Felis catus Desmoplakin (DSP)

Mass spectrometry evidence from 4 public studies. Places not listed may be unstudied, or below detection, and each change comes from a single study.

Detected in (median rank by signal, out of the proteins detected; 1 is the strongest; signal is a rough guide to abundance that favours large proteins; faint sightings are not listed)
heart  no. 110 of 530 (1 study)
connective tissue  no. 510 of 1800 (1 study)
oocytes  no. 960 of 3200 (1 study)
blood serum  no. 780 of 1600 (1 study)